# Ap1b1, AP-1 complex subunit beta-1 in Mus musculus (entries 1 to 225 of 451)

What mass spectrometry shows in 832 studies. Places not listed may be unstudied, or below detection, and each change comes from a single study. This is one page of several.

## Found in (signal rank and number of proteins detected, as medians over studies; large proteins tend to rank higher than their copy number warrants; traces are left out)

liver sinusoidal endothelial cells: rank 19 of 6500 (1 study)
liver endothelial cells: rank 31 of 4100 (1 study)
reticulocytes: rank 38 of 2000 (1 study)
preosteoclasts: rank 130 of 5600 (1 study)
lacrimal gland: rank 100 of 1500 (1 study)
proximal colon: rank 220 of 5900 (1 study)
alveolar type 2 cells: rank 180 of 3700 (1 study)
distal colon: rank 230 of 6000 (1 study)
medial prefrontal cortex: rank 150 of 2400 (1 study)
lymph node T cells: rank 290 of 7000 (1 study)
fibroblasts: rank 280 of 6400 (2 studies, 230 to 330)
B cells: rank 280 of 6000 (3 studies, 190 to 500)
dorsal root ganglion macrophages: rank 150 of 1900 (1 study)
germinal vesicle oocytes: rank 220 of 3800 (2 studies, 220 to 230)
gastric epithelial cells: rank 250 of 4400 (1 study)
lens fiber cells: rank 190 of 2300 (1 study)
MutuDC cells: rank 330 of 6400 (1 study)
neural retina: rank 320 of 6200 (2 studies, 180 to 470)
corpus callosum: rank 300 of 5100 (2 studies, 130 to 470)
forebrain: rank 290 of 4700 (2 studies, 96 to 480)
spinal cord macrophages: rank 390 of 8400 (1 study)
intestinal epithelial cells: rank 360 of 7300 (1 study)
2-cell embryo: rank 190 of 1800 (2 studies, 160 to 220)
dentate gyrus: rank 270 of 3800 (2 studies, 150 to 380)
thalamus: rank 320 of 5200 (2 studies, 310 to 320)
spleen B cells: rank 350 of 5900 (2 studies, 300 to 390)
activated B cells: rank 420 of 7800 (2 studies, 330 to 500)
4-cell embryo: rank 200 of 1700 (4 studies, 180 to 400)
sublingual gland: rank 300 of 3900 (1 study)
8-cell embryo: rank 210 of 1900 (4 studies, 180 to 470)
AML cells: rank 370 of 5600 (1 study)
1-cell embryo: rank 220 of 2000 (2 studies, 210 to 230)
brainstem: rank 370 of 5000 (2 studies, 350 to 390)
oocytes and preimplantation embryos: rank 270 of 2600 (1 study)
circle of Willis: rank 330 of 4000 (1 study)
colon (Mus musculus with Citrobacter rodentium): rank 370 of 4700 (1 study)
submandibular gland: rank 340 of 3900 (1 study)
blood progenitor cells: rank 500 of 8300 (1 study)
metaphase II oocytes: rank 230 of 1600 (1 study)
dendritic cells: rank 130 of 560 (1 study)
glomeruli: rank 590 of 9700 (1 study)
B16 cells: rank 450 of 5600 (1 study)
MIN6 cells: rank 460 of 5600 (2 studies, 64 to 860)
adipose tissue: rank 500 of 6500 (1 study)
spleen T cells: rank 360 of 3300 (1 study)
lung neutrophils: rank 400 of 4000 (2 studies, 250 to 550)
cortical neurons (Mus musculus with West Nile virus): rank 440 of 4800 (1 study)
full-grown oocytes: rank 360 of 3200 (2 studies, 280 to 430)
somites: rank 560 of 7500 (1 study)
ileum: rank 400 of 3800 (2 studies, 240 to 560)
Ba/F3 cells: rank 450 of 4900 (3 studies, 360 to 500)
large intestine: rank 560 of 7300 (1 study)
preCFU-E bone marrow progenitors: rank 440 of 4400 (1 study)
late 2-cell embryo: rank 480 of 5200 (2 studies, 440 to 520)
prefrontal cortex: rank 500 of 5600 (4 studies, 480 to 560)
anterior presomitic mesoderm: rank 580 of 7500 (1 study)
natural killer cells: rank 460 of 4600 (1 study)
MII oocytes: rank 420 of 3800 (4 studies, 160 to 570)
brain: rank 440 of 4100 (40 studies, middle half 300 to 620)
back skin: rank 410 of 3600 (1 study)
preMegE bone marrow progenitors: rank 450 of 4200 (1 study)
retina: rank 390 of 3000 (16 studies, middle half 280 to 470)
mixed forebrain culture: rank 410 of 3300 (1 study)
spermatogonia: rank 550 of 5900 (2 studies, 450 to 650)
kidney: rank 490 of 4800 (26 studies, middle half 410 to 840)
sciatic nerve: rank 410 of 3300 (3 studies, 380 to 1700)
oocytes: rank 320 of 2000 (9 studies, middle half 190 to 650)
naive CD4+ T cells: rank 430 of 3500 (4 studies, 130 to 690)
hippocampal slice culture: rank 310 of 1800 (1 study)
lung fibroblasts: rank 610 of 7100 (1 study)
bone marrow: rank 490 of 4400 (4 studies, 300 to 1100)
cortical cultures: rank 480 of 4200 (1 study)
olfactory bulb: rank 450 of 3600 (3 studies, 220 to 610)
CD4+ T cells: rank 590 of 6100 (9 studies, middle half 350 to 680)
striatum: rank 520 of 4700 (11 studies, middle half 370 to 580)
late 1-cell embryo: rank 550 of 5200 (2 studies, 490 to 600)
posterior presomitic mesoderm: rank 670 of 7400 (1 study)
gonadal adipose tissue: rank 620 of 6400 (1 study)
blastocyst: rank 500 of 4200 (5 studies, 230 to 940)
cerebral cortex: rank 510 of 4300 (15 studies, middle half 400 to 580)
hypothalamus: rank 490 of 3900 (7 studies, 200 to 730)
morula: rank 390 of 2400 (4 studies, 200 to 1600)
embryo head: rank 690 of 7400 (1 study)
mini-oocytes: rank 620 of 6000 (1 study)
muscle: rank 480 of 3500 (1 study)
T-cell blasts: rank 520 of 4100 (1 study)
blood myeloid cells: rank 630 of 6000 (1 study)
iKras PDAC cells: rank 580 of 5100 (1 study)
cultured hippocampal neurons: rank 540 of 4400 (1 study)
colon: rank 480 of 3400 (11 studies, middle half 430 to 810)
cortical cultures (Mus musculus with Human alphaherpesvirus 1): rank 520 of 4100 (1 study)
intestinal villus: rank 260 of 1000 (1 study)
subcutaneous white adipose tissue: rank 630 of 5900 (2 studies, 510 to 760)
testis: rank 610 of 5500 (8 studies, middle half 440 to 870)
podocytes: rank 610 of 5500 (2 studies, 560 to 660)
microglia: rank 620 of 5600 (10 studies, middle half 420 to 1200)
colon epithelium (Mus musculus with Citrobacter rodentium): rank 670 of 6300 (1 study)
embryo: rank 620 of 5400 (2 studies, 440 to 800)
frontal cortex: rank 560 of 4200 (3 studies, 420 to 770)
dentate gyrus granule cell layer: rank 530 of 3700 (1 study)
hippocampus: rank 560 of 4100 (48 studies, middle half 360 to 640)
subcutaneous adipose tissue: rank 700 of 6200 (2 studies, 590 to 820)
intestinal smooth muscle: rank 280 of 960 (1 study)
brain endothelial cells: rank 540 of 3700 (6 studies, 280 to 1100)
LLC cells: rank 660 of 5500 (1 study)
cerebellum: rank 530 of 3400 (11 studies, middle half 470 to 650)
ventral mesencephalon: rank 350 of 1500 (1 study)
gonadal white adipocytes: rank 790 of 7600 (1 study)
thymus: rank 810 of 7800 (3 studies, 580 to 1300)
pancreatic epithelial cells: rank 680 of 5400 (1 study)
cortex: rank 540 of 3400 (4 studies, 400 to 750)
medial forebrain bundle: rank 360 of 1500 (1 study)
Th17 cells: rank 630 of 4600 (2 studies, 400 to 870)
hippocampal CA pyramidal cell layer: rank 580 of 3800 (1 study)
spermatocytes: rank 790 of 7000 (1 study)
spleen: rank 750 of 6300 (12 studies, middle half 380 to 1200)
T cells: rank 680 of 5100 (4 studies, 250 to 730)
Hoxb8-derived neutrophils: rank 600 of 3900 (1 study)
glomerular endothelial cells: rank 610 of 4000 (1 study)
caudate putamen: rank 370 of 1500 (1 study)
ventral tegmental area: rank 550 of 3200 (1 study)
intestinal crypt (Paneth cell-enriched): rank 310 of 1000 (1 study)
γδT17 cells: rank 760 of 6100 (1 study)
forepaw: rank 570 of 3500 (1 study)
nucleus accumbens: rank 400 of 1700 (4 studies, 320 to 500)
small intestine: rank 700 of 5200 (3 studies, 310 to 1100)
Paneth cells: rank 660 of 4600 (1 study)
hippocampal graft (Homo sapiens with Mus musculus): rank 860 of 7600 (1 study)
cecal submucosal edema: rank 460 of 2100 (1 study)
LM3 cells: rank 770 of 5800 (1 study)
peripheral nerve: rank 560 of 2900 (1 study)
pancreas: rank 710 of 4800 (4 studies, 470 to 990)
Paneth cells (Mus musculus with Salmonella enterica): rank 710 of 4600 (1 study)
pancreatic islets: rank 800 of 5700 (6 studies, 300 to 1300)
Th2 cells: rank 890 of 7200 (2 studies, 760 to 1000)
embryonic cerebral cortex: rank 830 of 6200 (2 studies, 440 to 1200)
midbrain: rank 790 of 5100 (1 study)
motor cortex: rank 500 of 2100 (1 study)
cortico-hippocampal neurons: rank 680 of 3800 (1 study)
skeletal muscle fibers: rank 480 of 1800 (1 study)
glomerulus: rank 730 of 4200 (5 studies, 360 to 2000)
peritoneal mast cells: rank 770 of 4700 (1 study)
lung: rank 800 of 5000 (21 studies, middle half 550 to 1100)
cortical neurons: rank 790 of 4900 (9 studies, middle half 760 to 930)
spinal cord: rank 660 of 3300 (6 studies, 500 to 860)
alveolar macrophages: rank 730 of 4000 (1 study)
primary neurons: rank 1100 of 9200 (1 study)
CLU177 cells: rank 740 of 4100 (1 study)
granulosa cells: rank 660 of 3200 (1 study)
macrophages: rank 860 of 5500 (2 studies, 850 to 860)
spinal cord stem cell cultures: rank 820 of 4900 (1 study)
gastruloids: rank 830 of 5000 (1 study)
right atrium: rank 870 of 5500 (2 studies, 600 to 1100)
pericytes: rank 840 of 5000 (1 study)
small cell lung cancer cells: rank 900 of 5700 (1 study)
Hoxb8-derived macrophages: rank 780 of 4300 (1 study)
left atrium: rank 870 of 5300 (2 studies, 630 to 1100)
neocortex: rank 860 of 5100 (1 study)
immortalized macrophages: rank 700 of 3400 (2 studies, 380 to 1000)
jejunum: rank 810 of 4500 (4 studies, 320 to 1100)
visceral adipose tissue: rank 960 of 6300 (2 studies, 850 to 1100)
bone marrow-derived macrophages: rank 720 of 3500 (12 studies, middle half 520 to 800)
B16-F10 cells: rank 1000 of 7400 (1 study)
kidney tubules: rank 950 of 6100 (2 studies, 900 to 990)
heart infarct border zone: rank 660 of 2900 (1 study)
colon epithelial cells: rank 850 of 4700 (5 studies, 360 to 1100)
cytotoxic T cells: rank 1000 of 6600 (5 studies, 640 to 1600)
prostate: rank 690 of 3100 (2 studies, 670 to 710)
kidney glomerulus: rank 1200 of 8800 (1 study)
neuroblastoma tumor: rank 1100 of 8200 (2 studies, 750 to 1500)
stomach: rank 1100 of 7700 (3 studies, 500 to 1300)
head: rank 960 of 5800 (1 study)
muscle-tendon junction: rank 740 of 3400 (1 study)
leukemia stem cells: rank 1000 of 6100 (2 studies, 780 to 1200)
fetal liver HSPCs: rank 790 of 3800 (1 study)
type II pneumocytes: rank 520 of 1600 (1 study)
Hoxb8 progenitor cells: rank 890 of 4800 (1 study)
round spermatids: rank 1000 of 6100 (2 studies, 840 to 1200)
cone photoreceptors: rank 440 of 1100 (1 study)
liver: rank 890 of 4500 (85 studies, middle half 600 to 1100)
lymph node fibroblastic reticular cells: rank 710 of 2800 (1 study)
mIMCD-3 cells: rank 960 of 5100 (2 studies, 690 to 1200)
cortical GFP-negative cells: rank 860 of 3900 (2 studies, 820 to 890)
naive CD8+ T cells: rank 950 of 4700 (2 studies, 840 to 1000)
rod photoreceptors: rank 450 of 1100 (1 study)
AML12 cells: rank 880 of 3900 (2 studies, 680 to 1100)
tear fluid: rank 520 of 1300 (2 studies, 220 to 810)
saliva: rank 750 of 2700 (1 study)
marginal zone B cells: rank 1000 of 4900 (1 study)
splenic marginal zone B cells: rank 1000 of 4900 (1 study)
pluripotent stem cells: rank 1200 of 7000 (1 study)
cardiomyocytes: rank 920 of 3900 (2 studies, 880 to 960)
cecum: rank 950 of 4200 (1 study)
spinal cord neural stem cells: rank 1100 of 5400 (1 study)
triceps brachii muscle: rank 660 of 2000 (1 study)
3T3-L1 adipocytes: rank 810 of 3000 (1 study)
heart left ventricle: rank 800 of 2900 (7 studies, 600 to 1100)
Purkinje cells: rank 770 of 2600 (1 study)
NCU10K cells: rank 900 of 3600 (1 study)
right ventricle: rank 1000 of 4800 (4 studies, 760 to 1600)
hepatocytes: rank 1100 of 4900 (4 studies, 550 to 1300)
neural stem cells: rank 960 of 4000 (3 studies, 700 to 1900)
aortic arch: rank 670 of 1900 (2 studies, 250 to 1100)
cultured microglia: rank 1300 of 7000 (1 study)
left ventricle: rank 1100 of 4700 (6 studies, 910 to 1600)
bEnd.3 cells: rank 1100 of 5300 (2 studies, 900 to 1400)
tendon: rank 850 of 3000 (2 studies, 720 to 980)
hepatocellular carcinoma tumor: rank 520 of 1100 (1 study)
pancreatic cancer organoids: rank 1100 of 5100 (1 study)
thoracic aorta: rank 1400 of 7900 (1 study)
hepatoma cells: rank 1500 of 8600 (1 study)
Neuro-2a cells: rank 1100 of 5200 (2 studies, 640 to 1600)
IMG microglial cells: rank 1400 of 7700 (2 studies, 1300 to 1500)
cornea (Mus musculus with Homo sapiens): rank 450 of 830 (1 study)
splenic red pulp macrophages: rank 1300 of 6400 (1 study)
brown adipose tissue: rank 870 of 3000 (10 studies, middle half 670 to 990)
cortical thymic epithelial cells: rank 870 of 2900 (1 study)
skeletal muscle: rank 970 of 3600 (13 studies, middle half 840 to 1500)
bone marrow monocytes: rank 1000 of 4100 (1 study)
peritoneal exudate cells: rank 1100 of 4700 (1 study)
skin fibroblasts: rank 1200 of 5400 (1 study)
CD8+ T cells: rank 1300 of 6500 (15 studies, middle half 1000 to 1600)
BV-2 cells: rank 1300 of 6000 (5 studies, 830 to 2100)
peritoneal macrophages: rank 1400 of 6800 (1 study)
hematopoietic stem cells: rank 650 of 1500 (3 studies, 380 to 790)